**Cytochrome c (CYCS), Macaca mulatta [G7MPT8]**

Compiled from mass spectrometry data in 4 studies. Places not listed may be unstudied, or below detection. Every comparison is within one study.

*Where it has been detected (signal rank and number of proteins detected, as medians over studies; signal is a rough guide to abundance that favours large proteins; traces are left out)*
- heart	#23 of 3300 (1 study)
- superior temporal gyrus	#93 of 6000 (1 study)
- hypothalamus	#95 of 6100 (1 study)
- supramarginal gyrus	#100 of 6200 (1 study)
- hippocampus	#99 of 5800 (1 study)
- primary visual cortex	#55 of 1200 (1 study)
- thymus	#140 of 6800 (1 study)
- frontal pole	#130 of 6000 (1 study)
- kidney	#130 of 5900 (1 study)
- cecum	#150 of 6500 (1 study)
- entorhinal cortex	#67 of 1300 (1 study)
- adrenal gland	#170 of 7100 (1 study)
- dorsolateral prefrontal cortex	#67 of 1100 (1 study)
- pituitary gland	#190 of 7200 (1 study)
- stomach	#180 of 6600 (1 study)
- skin of back	#180 of 5300 (1 study)
- ileocecum	#180 of 5300 (1 study)
- duodenum	#240 of 5900 (1 study)
- thyroid gland	#290 of 5000 (1 study)
- carotid artery	#290 of 4500 (1 study)
- femoral artery	#260 of 3500 (1 study)
- pancreas	#320 of 5300 (1 study)
- liver	#330 of 4900 (1 study)
- aortic arch	#350 of 4800 (1 study)
- femoral vein	#320 of 3300 (1 study)
- uterus	#500 of 4800 (1 study)
- seminal plasma	#340 of 1600 (1 study)
- ovary	#630 of 4400 (1 study)

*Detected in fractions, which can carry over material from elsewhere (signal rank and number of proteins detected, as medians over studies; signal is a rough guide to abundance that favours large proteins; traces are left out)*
- prefrontal cortex, heat-stable fraction	#200 of 1200 (1 study)